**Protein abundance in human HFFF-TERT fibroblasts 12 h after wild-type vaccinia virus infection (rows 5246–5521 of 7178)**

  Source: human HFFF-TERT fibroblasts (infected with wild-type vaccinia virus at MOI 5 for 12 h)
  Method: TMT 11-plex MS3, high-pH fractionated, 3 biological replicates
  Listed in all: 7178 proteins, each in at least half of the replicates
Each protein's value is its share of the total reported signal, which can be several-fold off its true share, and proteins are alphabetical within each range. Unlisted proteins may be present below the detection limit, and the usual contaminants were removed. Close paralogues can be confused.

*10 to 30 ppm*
Protein AAR2 homolog (AAR2); ATP-binding cassette sub-family B member 10, mitochondrial (ABCB10); sn-1-specific diacylglycerol lipase ABHD11 (ABHD11); Actin-related protein 8 (ACTR8); Adhesion G protein-coupled receptor A2 (ADGRA2); 1-acyl-sn-glycerol-3-phosphate acyltransferase delta (AGPAT4); Aldo-keto reductase family 1 member C3 (AKR1C3); Proline-rich AKT1 substrate 1 (AKT1S1); AP-3 complex subunit mu-2 (AP3M2); Aprataxin (APTX); ADP-ribosylation factor 5 (ARF5); cAMP-regulated phosphoprotein 19 (ARPP19); Putative Polycomb group protein ASXL2 (ASXL2); ATPase family AAA domain-containing protein 2 (ATAD2); Cysteine protease ATG4B (ATG4B); ATP synthase subunit epsilon-like protein, mitochondrial (ATP5F1EP2).
Phospholipid-transporting ATPase IK (ATP8B3); Ataxin-7-like protein 3B (ATXN7L3B); Beta-1,4-galactosyltransferase 1 (B4GALT1); BRISC and BRCA1-A complex member 2 (BABAM2); BET1-like protein (BET1L); Baculoviral IAP repeat-containing protein 5 (BIRC5); BCL2/adenovirus E1B 19 kDa protein-interacting protein 3-like (BNIP3L); Bromodomain-containing protein 1 (BRD1); Mitotic checkpoint serine/threonine-protein kinase BUB1 beta (BUB1B); Protein C10 (C12orf57); UPF0729 protein C18orf32 (C18orf32); C1GALT1-specific chaperone 1 (C1GALT1C1); UPF0688 protein C1orf174 (C1orf174); UPF0488 protein C8orf33 (C8orf33); Coiled-coil domain-containing protein 32 (CCDC32); Translation initiation factor eIF2 assembly protein (CDC123).
Ubiquitin-conjugating enzyme E2 R1 (CDC34); Cadherin-6 (CDH6); Cyclin-dependent kinase 16 (CDK16); Cyclin-dependent kinase 2-associated protein 1 (CDK2AP1); Cerebellar degeneration-related protein 2-like (CDR2L); Centrosomal protein of 128 kDa (CEP128); Centrosome-associated protein CEP250 (CEP250); Centrosomal protein of 44 kDa (CEP44); Centrosomal protein of 89 kDa (CEP89); Cilia- and flagella-associated protein 36 (CFAP36); Cilia- and flagella-associated protein 97 (CFAP97); Serine/threonine-protein kinase Chk1 (CHEK1); Chondroitin sulfate synthase 2 (CHPF); Protein capicua homolog (CIC); Creatine kinase B-type (CKB); CXADR-like membrane protein (CLMP).
Carboxymethylenebutenolidase homolog (CMBL); Collagen alpha-2(IV) chain (COL4A2); COMM domain-containing protein 5 (COMMD5); COP9 signalosome complex subunit 7a (COPS7A); Ubiquinone biosynthesis O-methyltransferase, mitochondrial (COQ3); Cytochrome c oxidase assembly protein COX19 (COX19); Cytoplasmic polyadenylation element-binding protein 4 (CPEB4); CREB-regulated transcription coactivator 3 (CRTC3); Casein kinase I isoform gamma-1 (CSNK1G1); Casein kinase I isoform gamma-3 (CSNK1G3); Procathepsin L (CTSL); Copper homeostasis protein cutC homolog (CUTC); Pre-mRNA-splicing factor CWC25 homolog (CWC25); CWF19-like protein 2 (CWF19L2); D-2-hydroxyglutarate dehydrogenase, mitochondrial (D2HGDH); Disheveled-associated activator of morphogenesis 2 (DAAM2).
dCTP pyrophosphatase 1 (DCTPP1); Triacylglycerol hydrolase DDHD2 (DDHD2); Probable ATP-dependent RNA helicase DDX28 (DDX28); Probable ATP-dependent RNA helicase DDX49 (DDX49); DNA fragmentation factor subunit beta (DFFB); Mitochondrial import inner membrane translocase subunit TIM14 (DNAJC19); Very long chain fatty acid elongase 5 (ELOVL5); ER membrane protein complex subunit 10 (EMC10); Transcription factor ETV6 (ETV6); F-box only protein 6 (FBXO6); F-box only protein 9 (FBXO9); FHF complex subunit HOOK-interacting protein 2B (FHIP2B); Acidic fibroblast growth factor intracellular-binding protein (FIBP); Mitochondrial fission 1 protein (FIS1); Forkhead box protein C1 (FOXC1); Growth arrest-specific protein 1 (GAS1).
Glycerophosphodiester phosphodiesterase 1 (GDE1); Gem-associated protein 4 (GEMIN4); Golgi to ER traffic protein 4 homolog (GET4); Geranylgeranyl pyrophosphate synthase (GGPS1); Glucocorticoid-induced transcript 1 protein (GLCCI1); Ganglioside GM2 activator (GM2A); Guanine nucleotide-binding protein G(I)/G(S)/G(O) subunit gamma-2 (GNG2); Guanine nucleotide-binding protein G(I)/G(S)/G(O) subunit gamma-5 (GNG5); Golgi reassembly-stacking protein 1 (GORASP1); Protein GPR107 (GPR107); G protein-coupled receptor kinase 5 (GRK5); Glycogen synthase kinase-3 beta (GSK3B); Histone H3.3 (H3-3A); Histone H3.2 (H3C15); HAUS augmin-like complex subunit 1 (HAUS1); HAUS augmin-like complex subunit 6 (HAUS6).
Histone deacetylase 3 (HDAC3); Histone deacetylase 4 (HDAC4); 5'-deoxynucleotidase HDDC2 (HDDC2); Haloacid dehalogenase-like hydrolase domain-containing protein 2 (HDHD2); Abasic site processing protein HMCES (HMCES); Homeobox protein Hox-A13 (HOXA13); BLOC-2 complex member HPS5 (HPS5); 17-beta-hydroxysteroid dehydrogenase type 6 (HSD17B6); Heat shock protein beta-6 (HSPB6); Interferon gamma receptor 1 (IFNGR1); Inhibitor of growth protein 1 (ING1); Importin-13 (IPO13); Isochorismatase domain-containing protein 1 (ISOC1); KAT8 regulatory NSL complex subunit 3 (KANSL3); Katanin p60 ATPase-containing subunit A1 (KATNA1); BTB/POZ domain-containing protein KCTD3 (KCTD3).
Lysine-specific demethylase 2B (KDM2B); Lysine-specific demethylase 5D (KDM5D); Dyslexia-associated protein KIAA0319-like protein (KIAA0319L); LIM domain-binding protein 1 (LDB1); LIM domain-binding protein 3 (LDB3); Protein LLP homolog (LLPH); Acyl-CoA:lysophosphatidylglycerol acyltransferase 1 (LPGAT1); Low-density lipoprotein receptor-related protein 1B (LRP1B); Acyl-protein thioesterase 1 (LYPLA1); Lysophospholipase-like protein 1 (LYPLAL1); Microspherule protein 1 (MCRS1); Mediator of RNA polymerase II transcription subunit 30 (MED30); tRNA (guanine-N(7)-)-methyltransferase (METTL1); Glutathione S-transferase 3, mitochondrial (MGST3); E3 ubiquitin-protein ligase MIB2 (MIB2); Migration and invasion enhancer 1 (MIEN1).
Microphthalmia-associated transcription factor (MITF); MOB kinase activator 3A (MOB3A); Molybdenum cofactor sulfurase (MOCOS); Mortality factor 4-like protein 1 (MORF4L1); Ras-related protein M-Ras (MRAS); Large ribosomal subunit protein mL54 (MRPL54); Small ribosomal subunit protein uS14m (MRPS14); Small ribosomal subunit protein uS17m (MRPS17); Small ribosomal subunit protein uS2m (MRPS2); Matrix remodeling-associated protein 8 (MXRA8); NAD kinase (NADK); Alpha-N-acetylglucosaminidase (NAGLU); Neuronal calcium sensor 1 (NCS1); NADH dehydrogenase [ubiquinone] 1 alpha subcomplex subunit 6 (NDUFA6); NADH dehydrogenase [ubiquinone] 1 beta subcomplex subunit 3 (NDUFB3); NADH dehydrogenase [ubiquinone] 1 subunit C2 (NDUFC2).
NADH dehydrogenase [ubiquinone] iron-sulfur protein 5 (NDUFS5); Nuclear envelope integral membrane protein 1 (NEMP1); NFATC2-interacting protein (NFATC2IP); NF-kappa-B inhibitor epsilon (NFKBIE); Uncharacterized protein NKAPD1 (NKAPD1); Nucleoside diphosphate kinase 3 (NME3); Protein NPAT (NPAT); Probable aminopeptidase NPEPL1 (NPEPL1); Nuclear receptor-binding factor 2 (NRBF2); 5'-nucleotidase domain-containing protein 2 (NT5DC2); NAD-capped RNA hydrolase NUDT12 (NUDT12); Dehydrodolichyl diphosphate synthase complex subunit NUS1 (NUS1); OCIA domain-containing protein 2 (OCIAD2); Entry-fusion complex protein OPG086 (OPG086) from Vaccinia virus; Protein OPG091 (OPG091) from Vaccinia virus; Core protein OPG142 (OPG142) from Vaccinia virus.
Protein OPG209 (OPG209) from Vaccinia virus; Origin recognition complex subunit 3 (ORC3); tRNA N6-adenosine threonylcarbamoyltransferase (OSGEP); Oncostatin-M-specific receptor subunit beta (OSMR); Pterin-4-alpha-carbinolamine dehydratase (PCBD1); Pterin-4-alpha-carbinolamine dehydratase 2 (PCBD2); Protocadherin-18 (PCDH18); Peflin (PEF1); Phosphorylase b kinase regulatory subunit alpha, liver isoform (PHKA2); Progesterone-induced-blocking factor 1 (PIBF1); PIH1 domain-containing protein 1 (PIH1D1); 1-phosphatidylinositol 3-phosphate 5-kinase (PIKFYVE); PITH domain-containing protein 1 (PITHD1); Membrane-associated phosphatidylinositol transfer protein 1 (PITPNM1); cAMP-dependent protein kinase inhibitor gamma (PKIG); DNA polymerase alpha subunit B (POLA2).
DNA polymerase delta subunit 3 (POLD3); DNA-directed RNA polymerase III subunit RPC5 (POLR3E); Protein phosphatase 1 regulatory subunit 3D (PPP1R3D); PR domain zinc finger protein 2 (PRDM2); 5'-AMP-activated protein kinase subunit gamma-2 (PRKAG2); Protein arginine N-methyltransferase 9 (PRMT9); Major prion protein (PRNP); PH and SEC7 domain-containing protein 3 (PSD3); Pseudouridylate synthase PUS7L (PUS7L); Pyrroline-5-carboxylate reductase 3 (PYCR3); Glutamyl-tRNA(Gln) amidotransferase subunit A, mitochondrial (QRSL1); R3H domain-containing protein 4 (R3HDM4); Rab11 family-interacting protein 2 (RAB11FIP2); Roquin-2 (RC3H2); ATP-dependent DNA helicase Q5 (RECQL5); RE1-silencing transcription factor (REST).
Serine/threonine-protein kinase RIO1 (RIOK1); Serine/threonine-protein kinase RIO3 (RIOK3); Ribosomal oxygenase 2 (RIOX2); Zinc finger protein Rlf (RLF); E3 ubiquitin-protein ligase RNF126 (RNF126); E3 ubiquitin-protein ligase RNF181 (RNF181); Ribosomal protein S6 kinase alpha-6 (RPS6KA6); Reticulon-2 (RTN2); Protein S100-A3 (S100A3); Selenocysteine lyase (SCLY); Serologically defined colon cancer antigen 8 (SDCCAG8); Protein transport protein Sec61 subunit gamma (SEC61G); Selenoprotein H (SELENOH); Protein adenylyltransferase SelO, mitochondrial (SELENOO); Sentrin-specific protease 7 (SENP7); Sentrin-specific protease 8 (SENP8).
Sharpin (SHARPIN); Shiftless antiviral inhibitor of ribosomal frameshifting protein (SHFL); Serine/threonine-protein kinase SIK2 (SIK2); Spindle and kinetochore-associated protein 3 (SKA3); Solute carrier family 12 member 9 (SLC12A9); Solute carrier family 2, facilitated glucose transporter member 3 (SLC2A3); Sodium/hydrogen exchanger 1 (SLC9A1); Ribosome biogenesis protein SLX9 homolog (SLX9); Alpha-synuclein (SNCA); Small nuclear ribonucleoprotein Sm D1 (SNRPD1); Alpha-1-syntrophin (SNTA1); Son of sevenless homolog 1 (SOS1); Striated muscle preferentially expressed protein kinase (SPEG); Spindlin interactor and repressor of chromatin-binding protein (SPINDOC); Protein sprouty homolog 4 (SPRY4); SPRY domain-containing protein 4 (SPRYD4).
Spermatid perinuclear RNA-binding protein (STRBP); Suppressor of fused homolog (SUFU); Transcription initiation factor TFIID subunit 2 (TAF2); Transcription initiation factor TFIID subunit 3 (TAF3); Transcription initiation factor TFIID subunit 7 (TAF7); Transcriptional enhancer factor TEF-5 (TEAD3); Telomerase reverse transcriptase (TERT); Transforming growth factor-beta receptor-associated protein 1 (TGFBRAP1); Mitochondrial import inner membrane translocase subunit Tim23B (TIMM23B); Complex I assembly factor TIMMDC1, mitochondrial (TIMMDC1); TERF1-interacting nuclear factor 2 (TINF2); Serine/threonine-protein kinase tousled-like 2 (TLK2); Transmembrane protein 119 (TMEM119); Transmembrane protein 237 (TMEM237); Transmembrane protein 245 (TMEM245); Thioredoxin-related transmembrane protein 4 (TMX4).
TOM1-like protein 1 (TOM1L1); DNA topoisomerase 3-beta-1 (TOP3B); Cellular tumor antigen p53 (TP53); Trafficking protein particle complex subunit 10 (TRAPPC10); Transcription intermediary factor 1-alpha (TRIM24); E3 ubiquitin-protein ligase TRIM38 (TRIM38); E3 ubiquitin-protein ligase TRIM4 (TRIM4); E3 ubiquitin-protein ligase TRIM65 (TRIM65); Trophinin (TRO); tRNA-splicing endonuclease subunit Sen2 (TSEN2); Tetratricopeptide repeat protein 17 (TTC17); Tetratricopeptide repeat protein 7A (TTC7A); Tubulin--tyrosine ligase (TTL); Tubulin alpha-4A chain (TUBA4A); Gamma-tubulin complex component 4 (TUBGCP4); tRNA wybutosine-synthesizing protein 5 (TYW5).
Ubiquitin-conjugating enzyme E2 A (UBE2A); Uridine-cytidine kinase-like 1 (UCKL1); UL16-binding protein 3 (ULBP3); Ubiquitin carboxyl-terminal hydrolase 33 (USP33); Vitamin K epoxide reductase complex subunit 1 (VKORC1); Vacuolar protein sorting-associated protein 28 homolog (VPS28); Vacuolar protein sorting-associated protein 51 homolog (VPS51); Actin-binding protein WASF3 (WASF3); WD repeat-containing protein 46 (WDR46); GATOR2 complex protein WDR59 (WDR59); Zinc finger and BTB domain-containing protein 11 (ZBTB11); Zinc finger and BTB domain-containing protein 4 (ZBTB4); Zinc finger and BTB domain-containing protein 7A (ZBTB7A); Zinc finger CCHC domain-containing protein 17 (ZCCHC17); AN1-type zinc finger protein 6 (ZFAND6); Zinc finger FYVE domain-containing protein 21 (ZFYVE21).
Zinc finger FYVE domain-containing protein 9 (ZFYVE9); Zinc fingers and homeoboxes protein 3 (ZHX3); Zinc finger protein 316 (ZNF316); Zinc finger protein 516 (ZNF516).